Proteins in the insoluble extracellular matrix fraction of human fetal prefrontal cortex cerebroids [1-250 of 2504]

Cerebroids are three-dimensional ex vivo cultures cut from the dorsolateral prefrontal cortex of human fetuses at 11 to 14 weeks of gestation. These vehicle-treated cerebroids were the controls in an experiment modelling maternal immune activation with IL-17A, and were harvested after eight days. The insoluble extracellular matrix fraction is the residue left after sequential removal of the detergent-soluble cellular proteins and the soluble matrix proteins, and it was then solubilized for analysis.

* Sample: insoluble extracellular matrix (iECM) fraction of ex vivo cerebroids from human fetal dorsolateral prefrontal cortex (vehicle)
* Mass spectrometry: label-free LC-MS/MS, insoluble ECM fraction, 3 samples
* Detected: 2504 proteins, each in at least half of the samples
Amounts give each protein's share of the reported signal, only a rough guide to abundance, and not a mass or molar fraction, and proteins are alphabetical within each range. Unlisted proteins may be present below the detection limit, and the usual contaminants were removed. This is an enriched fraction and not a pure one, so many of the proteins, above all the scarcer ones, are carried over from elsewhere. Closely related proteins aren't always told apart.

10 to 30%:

| gene name | protein id | protein name |
| --- | --- | --- |
| TUBA1B | P68363 | Tubulin alpha-1B chain |
| TUBB2B | Q9BVA1 | Tubulin beta-2B chain |

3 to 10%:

| gene | accession | name |
| --- | --- | --- |
| ACTB | P60709 | Actin, cytoplasmic 1 |

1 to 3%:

| gene | accession | protein |
| --- | --- | --- |
| CLTC | A0A087WVQ6 | Clathrin heavy chain |
| DYNC1H1 | Q14204 | Cytoplasmic dynein 1 heavy chain 1 |
| TUBA1A | Q71U36 | Tubulin alpha-1A chain |
| TUBB | P07437 | Tubulin beta chain |
| TUBB3 | Q13509 | Tubulin beta-3 chain |
| TUBB4B | P68371 | Tubulin beta-4B chain |

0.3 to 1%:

| gene name | accession | protein name |
| --- | --- | --- |
| AP2B1 | P63010 | AP-2 complex subunit beta |
| CAND1 | Q86VP6 | Cullin-associated NEDD8-dissociated protein 1 |
| CANX | P27824 | Calnexin |
| DHX9 | Q08211 | ATP-dependent RNA helicase A |
| EEF1A1 | P68104 | Elongation factor 1-alpha 1 |
| FASN | P49327 | Fatty acid synthase |
| GNAI2 | P04899 | Guanine nucleotide-binding protein G(i) subunit alpha-2 |
| H4C1 | P62805 | Histone H4 |
| HBG1 | P69891 | Hemoglobin subunit gamma-1 |
| HSP90AA1 | P07900 | Heat shock protein HSP 90-alpha |
| NCAM1 | A0A087WX77 | Neural cell adhesion molecule 1 |
| PRKDC | P78527 | DNA-dependent protein kinase catalytic subunit |
| SLC25A5 | P05141 | ADP/ATP translocase 2 |
| TMPO | P42167 | Lamina-associated polypeptide 2, isoforms beta/gamma |

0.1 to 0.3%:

| gene | accession | protein |
| --- | --- | --- |
| ALB | P02768 | Albumin |
| AP2A1 | O95782 | AP-2 complex subunit alpha-1 |
| AP2A2 | O94973 | AP-2 complex subunit alpha-2 |
| ARF1 | P84077 | ADP-ribosylation factor 1 |
| ATP1A3 | P13637 | Sodium/potassium-transporting ATPase subunit alpha-3 |
| ATP2A2 | P16615 | Sarcoplasmic/endoplasmic reticulum calcium ATPase 2 |
| ATP5F1A | P25705 | ATP synthase F(1) complex subunit alpha, mitochondrial |
| CCT8 | P50990 | T-complex protein 1 subunit theta |
| CKAP5 | Q14008 | Cytoskeleton-associated protein 5 |
| CKB | P12277 | Creatine kinase B-type |
| COPA | P53621 | Coatomer subunit alpha |
| CRMP1 | Q14194 | Dihydropyrimidinase-related protein 1 |
| CTNNB1 | P35222 | Catenin beta-1 |
| CYFIP2 | E7EVJ5 | Cytoplasmic FMR1-interacting protein 2 |
| DDX39B | Q13838 | Spliceosome RNA helicase DDX39B |
| DPYSL2 | A0A1C7CYX9 | Dihydropyrimidinase-related protein 2 |
| EEF2 | P13639 | Elongation factor 2 |
| EIF4A1 | P60842 | Eukaryotic initiation factor 4A-I |
| FSCN1 | Q16658 | Fascin |
| GAPDH | P04406 | Glyceraldehyde-3-phosphate dehydrogenase |
| GNAO1 | P09471 | Guanine nucleotide-binding protein G(o) subunit alpha |
| GNAS | Q5JWF2 | Guanine nucleotide-binding protein G(s) subunit alpha isoforms XLas |
| GNB1 | P62873 | Guanine nucleotide-binding protein G(I)/G(S)/G(T) subunit beta-1 |
| GPD2 | P43304 | Glycerol-3-phosphate dehydrogenase, mitochondrial |
| GPM6A | P51674 | Neuronal membrane glycoprotein M6-a |
| H2AC18 | Q6FI13 | Histone H2A type 2-A |
| H3C1 | P68431 | Histone H3.1 |
| HBA1 | P69905 | Hemoglobin subunit alpha |
| HK1 | P19367 | Hexokinase-1 |
| HNRNPU | Q00839 | Heterogeneous nuclear ribonucleoprotein U |
| HSP90AB1 | P08238 | Heat shock protein HSP 90-beta |
| HSPA8 | P11142 | Heat shock cognate 71 kDa protein |
| HUWE1 | Q7Z6Z7 | E3 ubiquitin-protein ligase HUWE1 |
| KIF5C | O60282 | Kinesin heavy chain isoform 5C |
| KPNB1 | Q14974 | Importin subunit beta-1 |
| LMNB1 | P20700 | Lamin-B1 |
| MACF1 | Q9UPN3 | Microtubule-actin cross-linking factor 1, isoforms 1/2/3/4/5 |
| MAP1B | P46821 | Microtubule-associated protein 1B |
| MYH10 | P35580 | Myosin-10 |
| MYO5A | Q9Y4I1 | Unconventional myosin-Va |
| NBEA | F5GXV7 | Neurobeachin |
| NNT | Q13423 | NAD(P) transhydrogenase, mitochondrial |
| PFKM | P08237 | ATP-dependent 6-phosphofructokinase, muscle type |
| PGRMC1 | O00264 | Membrane-associated progesterone receptor component 1 |
| PHGDH | O43175 | D-3-phosphoglycerate dehydrogenase |
| PPP2R1A | P30153 | Serine/threonine-protein phosphatase 2A 65 kDa regulatory subunit A alpha isoform |
| PRPF8 | Q6P2Q9 | Pre-mRNA-processing-splicing factor 8 |
| PSMD1 | Q99460 | 26S proteasome non-ATPase regulatory subunit 1 |
| PYGB | P11216 | Glycogen phosphorylase, brain form |
| RAB10 | P61026 | Ras-related protein Rab-10 |
| RAB2A | P61019 | Ras-related protein Rab-2A |
| RAB7A | P51149 | Ras-related protein Rab-7a |
| RAC1 | P63000 | Ras-related C3 botulinum toxin substrate 1 |
| RPN1 | P04843 | Dolichyl-diphosphooligosaccharide--protein glycosyltransferase subunit 1 |
| RPN2 | P04844 | Dolichyl-diphosphooligosaccharide--protein glycosyltransferase subunit 2 |
| RPS27A | P62979 | Ubiquitin-ribosomal protein eS31 fusion protein |
| RTN1 | Q16799 | Reticulon-1 |
| RTN4 | Q9NQC3 | Reticulon-4 |
| SF3B1 | O75533 | Splicing factor 3B subunit 1 |
| SF3B3 | Q15393 | Splicing factor 3B subunit 3 |
| SLC25A3 | Q00325 | Solute carrier family 25 member 3 |
| SLC3A2 | P08195 | Amino acid transporter heavy chain SLC3A2 |
| SNRNP200 | O75643 | U5 small nuclear ribonucleoprotein 200 kDa helicase |
| SPTBN1 | Q01082 | Spectrin beta chain, non-erythrocytic 1 |
| SYNE2 | Q8WXH0 | Nesprin-2 |
| TOP2B | Q02880 | DNA topoisomerase 2-beta |
| TPP2 | Q5VZU9 | Tripeptidyl-peptidase 2 |
| TUBB4A | P04350 | Tubulin beta-4A chain |
| UBA1 | P22314 | Ubiquitin-like modifier-activating enzyme 1 |
| VAT1 | Q99536 | Synaptic vesicle membrane protein VAT-1 homolog |
| VDAC2 | P45880 | Non-selective voltage-gated ion channel VDAC2 |
| VIM | P08670 | Vimentin |
| XPO1 | O14980 | Exportin-1 |
| YWHAZ | P63104 | 14-3-3 protein zeta/delta |

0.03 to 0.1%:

| gene | protein id | protein |
| --- | --- | --- |
| ACACA | Q13085 | Acetyl-CoA carboxylase 1 |
| ACLY | P53396 | ATP-citrate synthase |
| ACOT7 | O00154 | Cytosolic acyl coenzyme A thioester hydrolase |
| ALDH7A1 | A0A1B0GW77 | Alpha-aminoadipic semialdehyde dehydrogenase |
| ANK2 | Q01484 | Ankyrin-2 |
| AP1B1 | Q10567 | AP-1 complex subunit beta-1 |
| AP1G1 | O43747 | AP-1 complex subunit gamma-1 |
| AP2M1 | E9PFW3 | AP-2 complex subunit mu |
| AP2S1 | M0QYZ2 | AP complex subunit sigma |
| AP3D1 | O14617 | AP-3 complex subunit delta-1 |
| ARF4 | P18085 | ADP-ribosylation factor 4 |
| ARHGAP35 | Q9NRY4 | Rho GTPase-activating protein 35 |
| ASH2L | H0YBF6 | Set1/Ash2 histone methyltransferase complex subunit ASH2 |
| ATP5F1B | P06576 | ATP synthase F(1) complex subunit beta, mitochondrial |
| ATP5PO | P48047 | ATP synthase peripheral stalk subunit OSCP, mitochondrial |
| ATXN10 | Q9UBB4 | Ataxin-10 |
| CADPS | Q9ULU8 | Calcium-dependent secretion activator 1 |
| CAMK2D | E9PBG7 | Calcium/calmodulin-dependent protein kinase type II subunit delta |
| CAMKV | Q8NCB2 | CaM kinase-like vesicle-associated protein |
| CCT2 | P78371 | T-complex protein 1 subunit beta |
| CCT3 | P49368 | T-complex protein 1 subunit gamma |
| CCT4 | P50991 | T-complex protein 1 subunit delta |
| CCT5 | P48643 | T-complex protein 1 subunit epsilon |
| CCT7 | Q99832 | T-complex protein 1 subunit eta |
| CDC42 | P60953 | Cell division control protein 42 homolog |
| CFL1 | E9PK25 | Cofilin-1 |
| CKAP4 | Q07065 | Cytoskeleton-associated protein 4 |
| CLASP2 | E7EW49 | CLIP-associating protein 2 |
| CNOT1 | A5YKK6 | CCR4-NOT transcription complex subunit 1 |
| COPB1 | P53618 | Coatomer subunit beta |
| COPG2 | Q9UBF2 | Coatomer subunit gamma-2 |
| CS | O75390 | Citrate synthase, mitochondrial |
| CSE1L | P55060 | Exportin-2 |
| CTNND1 | O60716 | Catenin delta-1 |
| CYB5R3 | P00387 | NADH-cytochrome b5 reductase 3 |
| CYC1 | P08574 | Cytochrome c1, heme protein, mitochondrial |
| DCLK1 | O15075 | Serine/threonine-protein kinase DCLK1 |
| DCTN1 | Q14203 | Dynactin subunit 1 |
| DCX | A0A1B0GWD1 | Neuronal migration protein doublecortin |
| DDB1 | Q16531 | DNA damage-binding protein 1 |
| DDX17 | A0A1W2PQ51 | Probable ATP-dependent RNA helicase DDX17 |
| DHX15 | O43143 | ATP-dependent RNA helicase DHX15 |
| DNM1L | O00429 | Dynamin-1-like protein |
| DNM3 | Q9UQ16 | Dynamin-3 |
| DOCK7 | Q96N67 | Dedicator of cytokinesis protein 7 |
| DPYSL3 | Q14195 | Dihydropyrimidinase-related protein 3 |
| DPYSL5 | Q9BPU6 | Dihydropyrimidinase-related protein 5 |
| EEF1G | P26641 | Elongation factor 1-gamma |
| EFTUD2 | Q15029 | 116 kDa U5 small nuclear ribonucleoprotein component |
| EIF4G2 | D3DQV9 | Eukaryotic translation initiation factor 4 gamma 2 |
| EPB41L3 | A0A0A0MRA8 | Band 4.1-like protein 3 |
| FDFT1 | P37268 | Squalene synthase |
| GARS1 | P41250 | Glycine--tRNA ligase |
| GNAQ | P50148 | Guanine nucleotide-binding protein G(q) subunit alpha |
| H2BC14 | Q99879 | Histone H2B type 1-M |
| HACD3 | Q9P035 | Very-long-chain (3R)-3-hydroxyacyl-CoA dehydratase 3 |
| HBG2 | P69892 | Hemoglobin subunit gamma-2 |
| HDAC2 | Q92769 | Histone deacetylase 2 |
| HECTD4 | J3KPF0 | Probable E3 ubiquitin-protein ligase HECTD4 |
| HNRNPH1 | G8JLB6 | Heterogeneous nuclear ribonucleoprotein H |
| HNRNPK | P61978 | Heterogeneous nuclear ribonucleoprotein K |
| HNRNPM | P52272 | Heterogeneous nuclear ribonucleoprotein M |
| HNRNPR | O43390 | Heterogeneous nuclear ribonucleoprotein R |
| HSD17B12 | Q53GQ0 | Very-long-chain 3-oxoacyl-CoA reductase |
| HSDL1 | Q3SXM5 | Inactive hydroxysteroid dehydrogenase-like protein 1 |
| HSPA1B | A0A0G2JIW1 | Heat shock 70 kDa protein 1B |
| IDH2 | P48735 | Isocitrate dehydrogenase [NADP], mitochondrial |
| IGSF3 | O75054 | Immunoglobulin superfamily member 3 |
| ILF2 | Q12905 | Interleukin enhancer-binding factor 2 |
| ILF3 | Q12906 | Interleukin enhancer-binding factor 3 |
| IPO5 | O00410 | Importin-5 |
| IPO9 | Q96P70 | Importin-9 |
| LDHA | P00338 | L-lactate dehydrogenase A chain |
| LDHB | P07195 | L-lactate dehydrogenase B chain |
| LETM1 | O95202 | Mitochondrial proton/calcium exchanger protein |
| LRPPRC | P42704 | Leucine-rich PPR motif-containing protein, mitochondrial |
| LSS | P48449 | Lanosterol synthase |
| MATR3 | P43243 | Matrin-3 |
| MT-CO2 | P00403 | Cytochrome c oxidase subunit 2 |
| MTCH2 | Q9Y6C9 | Mitochondrial carrier homolog 2 |
| MTCL3 | Q5TF21 | Microtubule cross-linking factor 3 |
| MTHFD1 | P11586 | C-1-tetrahydrofolate synthase, cytoplasmic |
| NCKAP1 | Q9Y2A7 | Nck-associated protein 1 |
| NEDD4L | Q96PU5 | E3 ubiquitin-protein ligase NEDD4-like |
| NOP56 | O00567 | Nucleolar protein 56 |
| NSF | P46459 | Vesicle-fusing ATPase |
| NUMA1 | A0A087WY61 | Nuclear mitotic apparatus protein 1 |
| NUP210 | Q8TEM1 | Nuclear pore membrane glycoprotein 210 |
| NUP93 | Q8N1F7 | Nuclear pore complex protein Nup93 |
| OGT | O15294 | UDP-N-acetylglucosamine--peptide N-acetylglucosaminyltransferase 110 kDa subunit |
| OXSR1 | O95747 | Serine/threonine-protein kinase OSR1 |
| PAFAH1B1 | P43034 | Platelet-activating factor acetylhydrolase IB subunit beta |
| PAFAH1B3 | Q15102 | Platelet-activating factor acetylhydrolase IB subunit alpha1 |
| PCBP1 | Q15365 | Poly(rC)-binding protein 1 |
| PFKL | P17858 | ATP-dependent 6-phosphofructokinase, liver type |
| PGD | P52209 | 6-phosphogluconate dehydrogenase, decarboxylating |
| PHB1 | P35232 | Prohibitin 1 |
| PKM | P14618 | Pyruvate kinase PKM |
| PPIA | P62937 | Peptidyl-prolyl cis-trans isomerase A |
| PPP1CB | P62140 | Serine/threonine-protein phosphatase PP1-beta catalytic subunit |
| PPP3CA | Q08209 | Protein phosphatase 3 catalytic subunit alpha |
| PRDX1 | Q06830 | Peroxiredoxin-1 |
| PSMD13 | Q9UNM6 | 26S proteasome non-ATPase regulatory subunit 13 |
| PSMD2 | Q13200 | 26S proteasome non-ATPase regulatory subunit 2 |
| PSMD3 | O43242 | 26S proteasome non-ATPase regulatory subunit 3 |
| PSMD6 | Q15008 | 26S proteasome non-ATPase regulatory subunit 6 |
| QDPR | P09417 | Dihydropteridine reductase |
| RAB11B | Q15907 | Ras-related protein Rab-11B |
| RAB14 | P61106 | Ras-related protein Rab-14 |
| RAB1A | P62820 | Ras-related protein Rab-1A |
| RAB5C | P51148 | Ras-related protein Rab-5C |
| RAB6A | P20340 | Ras-related protein Rab-6A |
| RARS1 | P54136 | Arginine--tRNA ligase, cytoplasmic |
| RHOA | P61586 | Transforming protein RhoA |
| RIC8A | Q9NPQ8 | Chaperone Ric-8A |
| RPL10A | P62906 | Large ribosomal subunit protein uL1 |
| RPL4 | P36578 | Large ribosomal subunit protein uL4 |
| RPL9 | P32969 | Large ribosomal subunit protein uL6 |
| RPS2 | P15880 | Small ribosomal subunit protein uS5 |
| RPS3 | P23396 | Small ribosomal subunit protein uS3 |
| RPS4X | P62701 | Small ribosomal subunit protein eS4, X isoform |
| RTN3 | O95197 | Reticulon-3 |
| SCARB2 | Q14108 | Lysosome membrane protein 2 |
| SFPQ | P23246 | Splicing factor, proline- and glutamine-rich |
| SFXN1 | Q9H9B4 | Sideroflexin-1 |
| SFXN3 | A0A1P0AYU5 | Sideroflexin |
| SLC25A1 | P53007 | Tricarboxylate transport protein, mitochondrial |
| SLC25A11 | Q02978 | Mitochondrial 2-oxoglutarate/malate carrier protein |
| SLC25A12 | O75746 | Electrogenic aspartate/glutamate antiporter SLC25A12, mitochondrial |
| SLC25A4 | P12235 | ADP/ATP translocase 1 |
| SLC25A6 | P12236 | ADP/ATP translocase 3 |
| SMARCA5 | O60264 | SWI/SNF-related matrix-associated actin-dependent regulator of chromatin subfamily A member 5 |
| SPTBN2 | O15020 | Spectrin beta chain, non-erythrocytic 2 |
| STXBP1 | P61764 | Syntaxin-binding protein 1 |
| SUN2 | Q9UH99 | SUN domain-containing protein 2 |
| SYT1 | P21579 | Synaptotagmin-1 |
| TCP1 | P17987 | T-complex protein 1 subunit alpha |
| TMED10 | P49755 | Transmembrane emp24 domain-containing protein 10 |
| TNPO1 | Q92973 | Transportin-1 |
| TRIO | O75962 | Triple functional domain protein |
| TUFM | P49411 | Elongation factor Tu, mitochondrial |
| UBR4 | Q5T4S7 | E3 ubiquitin-protein ligase UBR4 |
| UCHL1 | P09936 | Ubiquitin carboxyl-terminal hydrolase isozyme L1 |
| UQCRC1 | P31930 | Cytochrome b-c1 complex subunit 1, mitochondrial |
| USO1 | O60763 | General vesicular transport factor p115 |
| VAPA | Q9P0L0 | Vesicle-associated membrane protein-associated protein A |
| VDAC1 | P21796 | Non-selective voltage-gated ion channel VDAC1 |
| VDAC3 | Q9Y277 | Non-selective voltage-gated ion channel VDAC3 |
| VPS35 | Q96QK1 | Vacuolar protein sorting-associated protein 35 |
| XRCC5 | P13010 | X-ray repair cross-complementing protein 5 |
| XRCC6 | P12956 | X-ray repair cross-complementing protein 6 |
| YWHAE | P62258 | 14-3-3 protein epsilon |
| YWHAQ | P27348 | 14-3-3 protein theta |

The residue is dominated by tubulins, actin, cytoplasmic dynein heavy chain and clathrin. Membrane and organelle proteins such as NCAM1, calnexin, ADP/ATP translocase 2, ATP1A3 and GPM6A are also prominent, while classic matrix proteins do not appear among the most abundant, so this fraction mostly holds hard-to-solubilize cellular structures. Fetal gamma-globin and alpha-globin reflect residual blood in the tissue.